Title: Protein content of naive B cells flow-sorted from human peripheral blood (rows 1–458 of 1832)

Naive B cells, which have not yet met their antigen, were sorted by fluorescence-activated cell sorting from human peripheral blood mononuclear cells. Like other resting lymphocytes, they are small cells with a large nucleus and little cytoplasm.

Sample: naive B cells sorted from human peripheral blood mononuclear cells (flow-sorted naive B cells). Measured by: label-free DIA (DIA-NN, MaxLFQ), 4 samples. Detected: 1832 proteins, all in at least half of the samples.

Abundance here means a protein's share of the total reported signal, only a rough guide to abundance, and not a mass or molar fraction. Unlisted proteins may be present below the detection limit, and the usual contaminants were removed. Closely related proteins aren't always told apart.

Rank	Gene name	Protein name	Share (ppm)	Found in
1	ACTB/ACTG1	Actin, cytoplasmic 1	85000	4/4
2	H4C1	Histone H4	80000	4/4
3	H2AC20/H2AC18	Histone H2A type 2-C	77000	4/4
4	H1-4	Histone H1.4	75000	4/4
5	H3-7	Histone H3-7	55000	4/4
6	H2BC12/H2BC4	Histone H2B type 1-K	45000	4/4
7	H3C1/H3-3A/H3C15	Histone H3.1	31000	4/4
8	UBB/UBC/RPS27A/…	Polyubiquitin-B	27000	4/4
9	GAPDH	Glyceraldehyde-3-phosphate dehydrogenase	11000	4/4
10	PFN1	Profilin-1	11000	4/4
11	CORO1A	Coronin-1A	10000	4/4
12	HNRNPA2B1	Heterogeneous nuclear ribonucleoproteins A2/B1	9600	4/4
13	H1-5	Histone H1.5	9100	4/4
14	TMPO	Lamina-associated polypeptide 2, isoform alpha	6600	4/4
15	YWHAZ	14-3-3 protein zeta/delta	5800	4/4
16	H2BC17/H2BC3	Histone H2B type 1-O	4700	4/4
17	EEF1A1/EEF1A1P5	Elongation factor 1-alpha 1	4700	4/4
18	TUBA4A	Tubulin alpha-4A chain	4500	4/4
19	VIM	Vimentin	4100	4/4
20	TXN	Thioredoxin	4000	4/4
21	CFL1	Cofilin-1	3600	4/4
22	ARHGDIB	Rho GDP-dissociation inhibitor 2	3600	4/4
23	PPIA	Peptidyl-prolyl cis-trans isomerase A	3600	4/4
24	LCP1	Plastin-2	3600	4/4
25	HSP90AA1	Heat shock protein HSP 90-alpha	3500	4/4
26	ANXA6	Annexin A6	3400	4/4
27	HNRNPC	Heterogeneous nuclear ribonucleoproteins C1/C2	3400	4/4
28	TPI1	Triosephosphate isomerase	3400	4/4
29	LMNB1	Lamin-B1	3300	4/4
30	ALDOA	Fructose-bisphosphate aldolase A	3200	4/4
31	ENO1	Alpha-enolase	3000	4/4
32	HNRNPK	Heterogeneous nuclear ribonucleoprotein K	3000	4/4
33	HMGB1	High mobility group protein B1	3000	4/4
34	YWHAB	14-3-3 protein beta/alpha	2900	4/4
35	APEX1	DNA repair nuclease/redox regulator APEX1	2900	4/4
36	HNRNPU	Heterogeneous nuclear ribonucleoprotein U	2900	4/4
37	SUB1	Activated RNA polymerase II transcriptional coactivator p15	2900	4/4
38	PEBP1	Phosphatidylethanolamine-binding protein 1	2800	4/4
39	HSPA8	Heat shock cognate 71 kDa protein	2700	4/4
40	PRDX1	Peroxiredoxin-1	2600	4/4
41	MDH1	Malate dehydrogenase, cytoplasmic	2500	4/4
42	HNRNPD	Heterogeneous nuclear ribonucleoprotein D0	2300	4/4
43	NPM1	Nucleophosmin	2300	4/4
44	TKT	Transketolase	2100	4/4
45	HNRNPA1	Heterogeneous nuclear ribonucleoprotein A1	2100	4/4
46	NCL	Nucleolin	2100	4/4
47	PDIA3	Protein disulfide-isomerase A3	2000	4/4
48	H2AC21	Histone H2A type 2-B	2000	4/4
49	CLINT1	Clathrin interactor 1	2000	4/4
50	MDH2	Malate dehydrogenase, mitochondrial	1900	4/4
51	CAPZA1	F-actin-capping protein subunit alpha-1	1800	4/4
52	SLC25A3	Solute carrier family 25 member 3	1700	4/4
53	GDI2	Rab GDP dissociation inhibitor beta	1700	4/4
54	PRDX2	Peroxiredoxin-2	1700	4/4
55	LDHB	L-lactate dehydrogenase B chain	1700	4/4
56	EZR	Ezrin	1700	4/4
57	MSN	Moesin	1700	4/4
58	SFN	14-3-3 protein sigma	1700	4/4
59	CAT	Catalase	1700	4/4
60	EEF2	Elongation factor 2	1600	4/4
61	ATP5F1B	ATP synthase F(1) complex subunit beta, mitochondrial	1600	4/4
62	ANP32A	Acidic leucine-rich nuclear phosphoprotein 32 family member A	1600	4/4
63	ARG1	Arginase-1	1600	4/4
64	HMGA1	High mobility group protein HMG-I/HMG-Y	1500	4/4
65	SLC25A5	ADP/ATP translocase 2	1500	4/4
66	PARP1	Poly [ADP-ribose] polymerase 1	1500	4/4
67	TUBB	Tubulin beta chain	1500	4/4
68	LDHA	L-lactate dehydrogenase A chain	1400	4/4
69	CS	Citrate synthase, mitochondrial	1400	4/4
70	FUS	RNA-binding protein FUS	1400	4/4
71	ANXA2	Annexin A2	1400	4/4
72	SFPQ	Splicing factor, proline- and glutamine-rich	1400	4/4
73	PKM	Pyruvate kinase PKM	1400	4/4
74	HMGB2	High mobility group protein B2	1400	4/4
75	TUBA1A	Tubulin alpha-1A chain	1400	4/4
76	MYL6	Myosin light polypeptide 6	1400	4/4
77	RPL8	Large ribosomal subunit protein uL2	1300	4/4
78	RAC2	Ras-related C3 botulinum toxin substrate 2	1300	4/4
79	GGCT	Gamma-glutamylcyclotransferase	1300	4/4
80	HNRNPA3	Heterogeneous nuclear ribonucleoprotein A3	1300	4/4
81	PGK1	Phosphoglycerate kinase 1	1200	4/4
82	TALDO1	Transaldolase	1200	4/4
83	RPL22	Large ribosomal subunit protein eL22	1200	4/4
84	SOD1	Superoxide dismutase [Cu-Zn]	1200	4/4
85	PCBP1	Poly(rC)-binding protein 1	1200	4/4
86	TRIM28	Transcription intermediary factor 1-beta	1100	4/4
87	HSPD1	60 kDa heat shock protein, mitochondrial	1100	4/4
88	IFI16	Gamma-interferon-inducible protein 16	1100	4/4
89	MYL12B/MYL12A	Myosin regulatory light chain 12B	1100	4/4
90	HSP90B1	Endoplasmin	1100	4/4
91	CALR	Calreticulin	1100	4/4
92	PSMA6	Proteasome subunit alpha type-6	1100	4/4
93	CAP1	Adenylyl cyclase-associated protein 1	1100	4/4
94	ARPC4	Actin-related protein 2/3 complex subunit 4	1100	4/4
95	ATP5F1A	ATP synthase F(1) complex subunit alpha, mitochondrial	1100	4/4
96	RPSA	Small ribosomal subunit protein uS2	1100	4/4
97	ACLY	ATP-citrate synthase	1000	4/4
98	LTA4H	Leukotriene A-4 hydrolase	1000	4/4
99	CLIC1	Chloride intracellular channel protein 1	1000	4/4
100	RPS3	Small ribosomal subunit protein uS3	1000	4/4
101	CAPG	Macrophage-capping protein	1000	4/4
102	GSTO1	Glutathione S-transferase omega-1	1000	4/4
103	HNRNPDL	Heterogeneous nuclear ribonucleoprotein D-like	1000	4/4
104	HSPA5	Endoplasmic reticulum chaperone BiP	1000	4/4
105	ACTR3	Actin-related protein 3	990	4/4
106	PTPN6	Tyrosine-protein phosphatase non-receptor type 6	970	4/4
107	ACO2	Aconitate hydratase, mitochondrial	960	4/4
108	XRCC6	X-ray repair cross-complementing protein 6	950	4/4
109	RPS6	Small ribosomal subunit protein eS6	950	4/4
110	STX7	Syntaxin-7	940	4/4
111	RPS14	Small ribosomal subunit protein uS11	940	4/4
112	HVCN1	Voltage-gated hydrogen channel 1	940	4/4
113	HSP90AB1	Heat shock protein HSP 90-beta	940	4/4
114	LGALS7	Galectin-7	930	4/4
115	MYH9	Myosin-9	920	4/4
116	RPL29	Large ribosomal subunit protein eL29	910	4/4
117	POF1B	Protein POF1B	890	4/4
118	SET	Protein SET	880	4/4
119	TAGLN2	Transgelin-2	870	4/4
120	LASP1	LIM and SH3 domain protein 1	870	4/4
121	LMNB2	Lamin-B2	870	4/4
122	GLUD1	Glutamate dehydrogenase 1, mitochondrial	860	4/4
123	RAN	GTP-binding nuclear protein Ran	850	4/4
124	CTSD	Cathepsin D	850	4/4
125	PSME1	Proteasome activator complex subunit 1	850	4/4
126	ARPC1B	Actin-related protein 2/3 complex subunit 1B	840	4/4
127	HNRNPH1	Heterogeneous nuclear ribonucleoprotein H	840	4/4
128	TCL1A	T-cell leukemia/lymphoma protein 1A	840	4/4
129	PCBP2	Poly(rC)-binding protein 2	830	4/4
130	PSMB1	Proteasome subunit beta type-1	820	4/4
131	GNAI2	Guanine nucleotide-binding protein G(i) subunit alpha-2	820	4/4
132	HNRNPL	Heterogeneous nuclear ribonucleoprotein L	810	4/4
133	RACK1	Small ribosomal subunit protein RACK1	810	4/4
134	PTMA	Prothymosin alpha	800	4/4
135	NUP205	Nuclear pore complex protein Nup205	800	3/4
136	RPS7	Small ribosomal subunit protein eS7	800	4/4
137	PRDX5	Peroxiredoxin-5, mitochondrial	800	4/4
138	SUMO2	Small ubiquitin-related modifier 2	790	4/4
139	RPL31	Large ribosomal subunit protein eL31	780	4/4
140	RPL7	Large ribosomal subunit protein uL30	780	4/4
141	H2AZ1/H2AZ2	Histone H2A.Z	770	4/4
142	HNRNPM	Heterogeneous nuclear ribonucleoprotein M	760	4/4
143	SRSF6	Serine/arginine-rich splicing factor 6	750	4/4
144	GSDMA	Gasdermin-A	740	4/4
145	EWSR1	RNA-binding protein EWS	740	4/4
146	HCLS1	Hematopoietic lineage cell-specific protein	730	4/4
147	LSP1	Lymphocyte-specific protein 1	730	4/4
148	HLA-B	HLA class I histocompatibility antigen, B alpha chain	730	4/4
149	CNDP2	Cytosolic non-specific dipeptidase	730	4/4
150	PKP1	Plakophilin-1	730	4/4
151	SRSF3	Serine/arginine-rich splicing factor 3	730	4/4
152	SEPTIN7	Septin-7	720	4/4
153	PHB1	Prohibitin 1	710	4/4
154	YWHAE	14-3-3 protein epsilon	710	4/4
155	AHNAK	Neuroblast differentiation-associated protein AHNAK	700	4/4
156	ARHGDIA	Rho GDP-dissociation inhibitor 1	700	4/4
157	DDX17	Probable ATP-dependent RNA helicase DDX17	700	4/4
158	YWHAQ	14-3-3 protein theta	700	4/4
159	RPS8	Small ribosomal subunit protein eS8	700	4/4
160	SRSF2	Serine/arginine-rich splicing factor 2	690	4/4
161	GNB1/GNB2	Guanine nucleotide-binding protein G(I)/G(S)/G(T) subunit beta-1	690	4/4
162	LAMP1	Lysosome-associated membrane glycoprotein 1	680	4/4
163	HP1BP3	Heterochromatin protein 1-binding protein 3	670	4/4
164	RPS3A	Small ribosomal subunit protein eS1	670	4/4
165	RBMX	RNA-binding motif protein, X chromosome	670	4/4
166	RPL19	Large ribosomal subunit protein eL19	670	4/4
167	RPL13	Large ribosomal subunit protein eL13	660	4/4
168	RAB1B	Ras-related protein Rab-1B	660	4/4
169	RPL28	Large ribosomal subunit protein eL28	650	4/4
170	YBX1	Y-box-binding protein 1	650	4/4
171	CAPZB	F-actin-capping protein subunit beta	650	4/4
172	SRRT	Serrate RNA effector molecule homolog	650	4/4
173	S100A9	Protein S100-A9	640	4/4
174	SWAP70	Switch-associated protein 70	640	4/4
175	EIF4A1	Eukaryotic initiation factor 4A-I	630	4/4
176	DBNL	Drebrin-like protein	630	4/4
177	CD74	HLA class II histocompatibility antigen gamma chain	620	4/4
178	PGM2	Phosphopentomutase	620	4/4
179	PSMA7	Proteasome subunit alpha type-7	610	4/4
180	PSMA1	Proteasome subunit alpha type-1	610	4/4
181	EIF6	Eukaryotic translation initiation factor 6	610	4/4
182	EHD4	EH domain-containing protein 4	600	4/4
183	GATD3	Glutamine amidotransferase-like class 1 domain-containing protein 3, mitochondrial	590	4/4
184	FLNA	Filamin-A	590	4/4
185	NOL10	Nucleolar protein 10	580	4/4
186	RPL15	Large ribosomal subunit protein eL15	580	4/4
187	NSFL1C	NSFL1 cofactor p47	570	4/4
188	IL16	Pro-interleukin-16	570	4/4
189	UBA1	Ubiquitin-like modifier-activating enzyme 1	570	4/4
190	CAPN1	Calpain-1 catalytic subunit	570	4/4
191	YWHAG	14-3-3 protein gamma	570	4/4
192	SNRPA	U1 small nuclear ribonucleoprotein A	560	4/4
193	HCK	Tyrosine-protein kinase HCK	560	4/4
194	TUFM	Elongation factor Tu, mitochondrial	560	4/4
195	FBL	rRNA 2'-O-methyltransferase fibrillarin	560	4/4
196	PRDX3	Thioredoxin-dependent peroxide reductase, mitochondrial	560	4/4
197	RPS9	Small ribosomal subunit protein uS4	550	4/4
198	VDAC2	Non-selective voltage-gated ion channel VDAC2	550	4/4
199	ERP29	Endoplasmic reticulum resident protein 29	550	4/4
200	COTL1	Coactosin-like protein	550	4/4
201	ANXA5	Annexin A5	540	4/4
202	EEF1G	Elongation factor 1-gamma	540	4/4
203	FUBP1	Far upstream element-binding protein 1	540	4/4
204	TUBB4B	Tubulin beta-4B chain	540	4/4
205	TPM3	Tropomyosin alpha-3 chain	540	4/4
206	PSMB4	Proteasome subunit beta type-4	530	4/4
207	LYZ	Lysozyme C	530	4/4
208	PHB2	Prohibitin-2	530	4/4
209	RPS13	Small ribosomal subunit protein uS15	530	4/4
210	PTBP1	Polypyrimidine tract-binding protein 1	510	4/4
211	SERPINB1	Leukocyte elastase inhibitor	510	4/4
212	KPNB1	Importin subunit beta-1	510	4/4
213	PGAM1	Phosphoglycerate mutase 1	510	4/4
214	AK2	Adenylate kinase 2, mitochondrial	510	4/4
215	UBE2I	SUMO-conjugating enzyme UBC9	510	4/4
216	PARK7	Parkinson disease protein 7	510	4/4
217	UQCRC2	Cytochrome b-c1 complex subunit 2, mitochondrial	510	4/4
218	RPS25	Small ribosomal subunit protein eS25	500	4/4
219	SERPINB9	Serpin B9	500	4/4
220	WDR1	WD repeat-containing protein 1	500	4/4
221	PSMA4	Proteasome subunit alpha type-4	500	4/4
222	RAP1B	Ras-related protein Rap-1b	500	4/4
223	GSR	Glutathione reductase, mitochondrial	500	4/4
224	HLA-DRB1	HLA class II histocompatibility antigen, DRB1 beta chain	490	4/4
225	MECP2	Methyl-CpG-binding protein 2	490	4/4
226	SYNGR2	Synaptogyrin-2	490	4/4
227	CALM1/CALM2/CALM3	Calmodulin-1	490	4/4
228	RCC2	Protein RCC2	480	4/4
229	RPL7A	Large ribosomal subunit protein eL8	480	4/4
230	MT-CO2	Cytochrome c oxidase subunit 2	480	4/4
231	RPS11	Small ribosomal subunit protein uS17	470	4/4
232	RPL13A	Large ribosomal subunit protein uL13	470	4/4
233	CCT5	T-complex protein 1 subunit epsilon	470	4/4
234	BLMH	Bleomycin hydrolase	470	4/4
235	AKR1B1	Aldo-keto reductase family 1 member B1	470	4/4
236	PTPRC	Receptor-type tyrosine-protein phosphatase C	470	4/4
237	RPS4X	Small ribosomal subunit protein eS4, X isoform	470	4/4
238	RPL11	Large ribosomal subunit protein uL5	470	4/4
239	ALDH9A1	4-trimethylaminobutyraldehyde dehydrogenase	470	4/4
240	G6PD	Glucose-6-phosphate 1-dehydrogenase	470	4/4
241	HLA-DRA	HLA class II histocompatibility antigen, DR alpha chain	460	4/4
242	RPS18	Small ribosomal subunit protein uS13	460	4/4
243	ARPC2	Actin-related protein 2/3 complex subunit 2	460	4/4
244	PDCD4	Programmed cell death protein 4	460	4/4
245	CPA4	Carboxypeptidase A4	460	4/4
246	PRPF19	Pre-mRNA-processing factor 19	460	4/4
247	PPIB	Peptidyl-prolyl cis-trans isomerase B	450	4/4
248	EIF5A	Eukaryotic translation initiation factor 5A-1	450	4/4
249	CCT8	T-complex protein 1 subunit theta	450	4/4
250	ACTR2	Actin-related protein 2	450	4/4
251	HDGF	Hepatoma-derived growth factor	450	4/4
252	KHDRBS1	KH domain-containing, RNA-binding, signal transduction-associated protein 1	450	4/4
253	UQCRFS1	Cytochrome b-c1 complex subunit Rieske, mitochondrial	440	4/4
254	KHSRP	Far upstream element-binding protein 2	440	4/4
255	EIF4B	Eukaryotic translation initiation factor 4B	440	4/4
256	RAB11B	Ras-related protein Rab-11B	440	4/4
257	AHCY	Adenosylhomocysteinase	440	4/4
258	ESD	S-formylglutathione hydrolase	440	4/4
259	HSPA9	Stress-70 protein, mitochondrial	440	4/4
260	VDAC1	Non-selective voltage-gated ion channel VDAC1	440	4/4
261	GANAB	Neutral alpha-glucosidase AB	440	4/4
262	ANXA11	Annexin A11	440	4/4
263	RPS5	Small ribosomal subunit protein uS7	430	4/4
264	GSTP1	Glutathione S-transferase P	430	4/4
265	NME3	Nucleoside diphosphate kinase 3	430	4/4
266	GRB2	Growth factor receptor-bound protein 2	430	4/4
267	RPL18	Large ribosomal subunit protein eL18	430	4/4
268	GPI	Glucose-6-phosphate isomerase	420	4/4
269	CLTC	Clathrin heavy chain 1	420	4/4
270	DAZAP1	DAZ-associated protein 1	420	4/4
271	CNN2	Calponin-2	420	4/4
272	RPL6	Large ribosomal subunit protein eL6	410	4/4
273	FKBP1A	Peptidyl-prolyl cis-trans isomerase FKBP1A	410	4/4
274	DHX9	ATP-dependent RNA helicase A	410	4/4
275	ECM1	Extracellular matrix protein 1	410	4/4
276	ARAP1	Arf-GAP with Rho-GAP domain, ANK repeat and PH domain-containing protein 1	400	3/4
277	DDX39B	Spliceosome RNA helicase DDX39B	400	4/4
278	GOLGA3	Golgin subfamily A member 3	400	3/4
279	HSPE1	10 kDa heat shock protein, mitochondrial	400	4/4
280	HMGN1	Non-histone chromosomal protein HMG-14	400	4/4
281	TCP1	T-complex protein 1 subunit alpha	400	4/4
282	SND1	Staphylococcal nuclease domain-containing protein 1	400	4/4
283	STIP1	Stress-induced-phosphoprotein 1	400	4/4
284	RPLP0	Large ribosomal subunit protein uL10	390	4/4
285	RALY	RNA-binding protein Raly	390	4/4
286	SRSF1	Serine/arginine-rich splicing factor 1	390	4/4
287	HNRNPA0	Heterogeneous nuclear ribonucleoprotein A0	390	4/4
288	MS4A1	B-lymphocyte antigen CD20	390	4/4
289	SHMT2	Serine hydroxymethyltransferase, mitochondrial	390	4/4
290	ANP32B	Acidic leucine-rich nuclear phosphoprotein 32 family member B	390	4/4
291	RPL23A	Large ribosomal subunit protein uL23	390	4/4
292	PLEC	Plectin	390	4/4
293	COX4I1	Cytochrome c oxidase subunit 4 isoform 1, mitochondrial	390	4/4
294	RPL5	Large ribosomal subunit protein uL18	390	4/4
295	CAMK2D	Calcium/calmodulin-dependent protein kinase type II subunit delta	380	4/4
296	ALOX5AP	Arachidonate 5-lipoxygenase-activating protein	380	4/4
297	RPL17	Large ribosomal subunit protein uL22	380	4/4
298	RPL35A	Large ribosomal subunit protein eL33	380	4/4
299	FH	Fumarate hydratase, mitochondrial	380	4/4
300	VCP	Transitional endoplasmic reticulum ATPase	380	4/4
301	PSMB9	Proteasome subunit beta type-9	380	4/4
302	HMGB3	High mobility group protein B3	380	3/4
303	RPL27	Large ribosomal subunit protein eL27	380	4/4
304	RAB8B	Ras-related protein Rab-8B	380	4/4
305	RPL10A	Large ribosomal subunit protein uL1	380	4/4
306	SNU13	NHP2-like protein 1	380	4/4
307	SARNP	SAP domain-containing ribonucleoprotein	370	4/4
308	TLN1	Talin-1	370	4/4
309	CSK	Tyrosine-protein kinase CSK	370	4/4
310	APEH	Acylamino-acid-releasing enzyme	370	4/4
311	DNAJC8	DnaJ homolog subfamily C member 8	370	4/4
312	PDLIM1	PDZ and LIM domain protein 1	370	4/4
313	CCT4	T-complex protein 1 subunit delta	370	4/4
314	SSR1	Translocon-associated protein subunit alpha	370	4/4
315	SRI	Sorcin	370	4/4
316	RPS20	Small ribosomal subunit protein uS10	360	4/4
317	SEPTIN9	Septin-9	360	4/4
318	HNRNPF	Heterogeneous nuclear ribonucleoprotein F	360	4/4
319	CCT2	T-complex protein 1 subunit beta	360	4/4
320	ELAVL1	ELAV-like protein 1	360	4/4
321	CKM	Creatine kinase M-type	360	4/4
322	RPL30	Large ribosomal subunit protein eL30	360	3/4
323	PFKL	ATP-dependent 6-phosphofructokinase, liver type	350	4/4
324	SRSF7	Serine/arginine-rich splicing factor 7	350	4/4
325	MACROH2A1	Core histone macro-H2A.1	350	4/4
326	H1-10	Histone H1.10	350	4/4
327	TMEM109	Voltage-gated monoatomic cation channel TMEM109	350	4/4
328	DLAT	Dihydrolipoyllysine-residue acetyltransferase component of pyruvate dehydrogenase complex, mitochondrial	350	4/4
329	BUB3	Mitotic checkpoint protein BUB3	350	4/4
330	HLA-DOB	HLA class II histocompatibility antigen, DO beta chain	350	4/4
331	HADHB	Trifunctional enzyme subunit beta, mitochondrial	340	4/4
332	EEF1D	Elongation factor 1-delta	340	4/4
333	ARPC5	Actin-related protein 2/3 complex subunit 5	340	4/4
334	MATR3	Matrin-3	340	4/4
335	EIF3G	Eukaryotic translation initiation factor 3 subunit G	340	4/4
336	XRCC5	X-ray repair cross-complementing protein 5	340	4/4
337	SDHA	Succinate dehydrogenase [ubiquinone] flavoprotein subunit, mitochondrial	340	4/4
338	ANXA4	Annexin A4	330	4/4
339	RPL27A	Large ribosomal subunit protein uL15	330	4/4
340	RPL4	Large ribosomal subunit protein uL4	330	4/4
341	SSBP1	Single-stranded DNA-binding protein, mitochondrial	330	4/4
342	TMA7	Translation machinery-associated protein 7	330	4/4
343	ETFA	Electron transfer flavoprotein subunit alpha, mitochondrial	330	4/4
344	RPS26	Small ribosomal subunit protein eS26	320	4/4
345	PA2G4	Proliferation-associated protein 2G4	320	4/4
346	NACA	Nascent polypeptide-associated complex subunit alpha, muscle-specific form	320	4/4
347	RBM14	RNA-binding protein 14	320	4/4
348	PSMB2	Proteasome subunit beta type-2	320	4/4
349	PSME2	Proteasome activator complex subunit 2	320	4/4
350	MTPN	Myotrophin	320	4/4
351	LBR	Delta(14)-sterol reductase LBR	320	4/4
352	SSB	Lupus La protein	320	4/4
353	HNRNPUL2	Heterogeneous nuclear ribonucleoprotein U-like protein 2	320	4/4
354	S100A8	Protein S100-A8	320	4/4
355	ST13	Hsc70-interacting protein	320	4/4
356	NCCRP1	F-box only protein 50	320	4/4
357	SNRNP200	U5 small nuclear ribonucleoprotein 200 kDa helicase	320	4/4
358	RPS19	Small ribosomal subunit protein eS19	310	4/4
359	TFAM	Transcription factor A, mitochondrial	310	4/4
360	MAGOH/MAGOHB	Protein mago nashi homolog	310	4/4
361	NME1	Nucleoside diphosphate kinase A	310	4/4
362	ARPC3	Actin-related protein 2/3 complex subunit 3	310	4/4
363	LYPLA1	Acyl-protein thioesterase 1	310	4/4
364	PSMB10	Proteasome subunit beta type-10	310	4/4
365	A2ML1	Alpha-2-macroglobulin-like protein 1	310	3/4
366	ATP5F1C	ATP synthase F(1) complex subunit gamma, mitochondrial	310	4/4
367	RAB7A	Ras-related protein Rab-7a	310	4/4
368	PSMA2	Proteasome subunit alpha type-2	310	4/4
369	C1QBP	Complement component 1 Q subcomponent-binding protein, mitochondrial	310	4/4
370	RAD23B	UV excision repair protein RAD23 homolog B	310	4/4
371	ATIC	Bifunctional purine biosynthesis protein ATIC	300	4/4
372	IDH3A	Isocitrate dehydrogenase [NAD] subunit alpha, mitochondrial	300	4/4
373	WAS	Actin nucleation-promoting factor WAS	300	4/4
374	ARF3/ARF1	ADP-ribosylation factor 3	300	4/4
375	PTGES3	Prostaglandin E synthase 3	300	4/4
376	SNX2	Sorting nexin-2	300	4/4
377	RHOG	Rho-related GTP-binding protein RhoG	300	4/4
378	UBE2N	Ubiquitin-conjugating enzyme E2 N	300	4/4
379	ASAH1	Acid ceramidase	300	4/4
380	RPS16	Small ribosomal subunit protein uS9	300	4/4
381	NOP56	Nucleolar protein 56	300	4/4
382	TES	Testin	300	4/4
383	DEK	Protein DEK	300	4/4
384	SIPA1	Signal-induced proliferation-associated protein 1	290	4/4
385	HNRNPR	Heterogeneous nuclear ribonucleoprotein R	290	4/4
386	HLA-A	HLA class I histocompatibility antigen, A alpha chain	290	4/4
387	EIF4A3	Eukaryotic initiation factor 4A-III	290	4/4
388	RBBP4	Histone-binding protein RBBP4	290	4/4
389	SPCS3	Signal peptidase complex subunit 3	290	4/4
390	TPM4	Tropomyosin alpha-4 chain	290	4/4
391	TRA2B	Transformer-2 protein homolog beta	290	4/4
392	IGHD	Immunoglobulin heavy constant delta	290	4/4
393	UBTF	Nucleolar transcription factor 1	290	4/4
394	DECR1	2,4-dienoyl-CoA reductase [(3E)-enoyl-CoA-producing], mitochondrial	280	4/4
395	NOP58	Nucleolar protein 58	280	4/4
396	ACTN4	Alpha-actinin-4	280	4/4
397	TRAP1	Heat shock protein 75 kDa, mitochondrial	280	4/4
398	ECHS1	Enoyl-CoA hydratase, mitochondrial	280	4/4
399	SNRPD3	Small nuclear ribonucleoprotein Sm D3	280	4/4
400	NONO	Non-POU domain-containing octamer-binding protein	280	4/4
401	BASP1	Brain acid soluble protein 1	280	4/4
402	MYH4	Myosin-4	280	4/4
403	CD22	B-cell receptor CD22	280	4/4
404	IQGAP1	Ras GTPase-activating-like protein IQGAP1	280	4/4
405	ABHD14B	Putative protein-lysine deacylase ABHD14B	280	4/4
406	TCEA1	Transcription elongation factor A protein 1	270	4/4
407	RPL26	Large ribosomal subunit protein uL24	270	4/4
408	PGD	6-phosphogluconate dehydrogenase, decarboxylating	270	4/4
409	RPL12	Large ribosomal subunit protein uL11	270	4/4
410	SEPTIN6	Septin-6	270	4/4
411	RPL3	Large ribosomal subunit protein uL3	270	4/4
412	RPS2	Small ribosomal subunit protein uS5	270	4/4
413	APRT	Adenine phosphoribosyltransferase	270	4/4
414	GNAI3	Guanine nucleotide-binding protein G(i) subunit alpha-3	270	4/4
415	RPL23	Large ribosomal subunit protein uL14	270	4/4
416	IDH1	Isocitrate dehydrogenase [NADP] cytoplasmic	270	4/4
417	VAT1	Synaptic vesicle membrane protein VAT-1 homolog	270	4/4
418	LYN	Tyrosine-protein kinase Lyn	270	4/4
419	STAT5B	Signal transducer and activator of transcription 5B	260	4/4
420	HNRNPH3	Heterogeneous nuclear ribonucleoprotein H3	260	4/4
421	SQOR	Sulfide:quinone oxidoreductase, mitochondrial	260	4/4
422	RAB5C	Ras-related protein Rab-5C	260	4/4
423	RHOA	Transforming protein RhoA	260	4/4
424	PPA2	Inorganic pyrophosphatase 2, mitochondrial	260	4/4
425	CCT6A	T-complex protein 1 subunit zeta	260	4/4
426	RPL14	Large ribosomal subunit protein eL14	260	4/4
427	BOD1L1	Biorientation of chromosomes in cell division protein 1-like 1	260	4/4
428	VASP	Vasodilator-stimulated phosphoprotein	260	4/4
429	ADK	Adenosine kinase	260	4/4
430	RAB14	Ras-related protein Rab-14	260	3/4
431	PSMA5	Proteasome subunit alpha type-5	250	4/4
432	GGH	Gamma-glutamyl hydrolase	250	4/4
433	IST1	IST1 homolog	250	3/4
434	CBX1	Chromobox protein homolog 1	250	4/4
435	ACADM	Medium-chain specific acyl-CoA dehydrogenase, mitochondrial	250	4/4
436	GLOD4	Glyoxalase domain-containing protein 4	250	4/4
437	PPP3CA	Protein phosphatase 3 catalytic subunit alpha	250	4/4
438	FABP5	Fatty acid-binding protein 5	250	4/4
439	RCSD1	CapZ-interacting protein	250	4/4
440	IDH2	Isocitrate dehydrogenase [NADP], mitochondrial	250	4/4
441	ACAA2	3-ketoacyl-CoA thiolase, mitochondrial	250	4/4
442	TSN	Translin	250	4/4
443	RNH1	Ribonuclease inhibitor	250	4/4
444	UGP2	UTP--glucose-1-phosphate uridylyltransferase	250	4/4
445	PSMA3	Proteasome subunit alpha type-3	250	4/4
446	EIF2S1	Eukaryotic translation initiation factor 2 subunit 1	240	4/4
447	PRKDC	DNA-dependent protein kinase catalytic subunit	240	4/4
448	SLC25A24	Mitochondrial adenyl nucleotide antiporter SLC25A24	240	4/4
449	SNRNP70	U1 small nuclear ribonucleoprotein 70 kDa	240	4/4
450	TOR1AIP1	Torsin-1A-interacting protein 1	240	4/4
451	ILF3	Interleukin enhancer-binding factor 3	240	4/4
452	SPTBN1	Spectrin beta chain, non-erythrocytic 1	240	4/4
453	PDIA6	Protein disulfide-isomerase A6	240	4/4
454	ANXA7	Annexin A7	240	4/4
455	CBX3	Chromobox protein homolog 3	240	4/4
456	FARSA	Phenylalanine--tRNA ligase alpha subunit	240	4/4
457	APBB1IP	Amyloid beta A4 precursor protein-binding family B member 1-interacting protein	240	4/4
458	UBE2V1	Ubiquitin-conjugating enzyme E2 variant 1	240	4/4

Core histones, actin and ubiquitin make up the top of the list, with nuclear RNA-binding proteins such as hnRNPs, nucleophosmin and nucleolin further down. This fits small quiescent cells dominated by chromatin.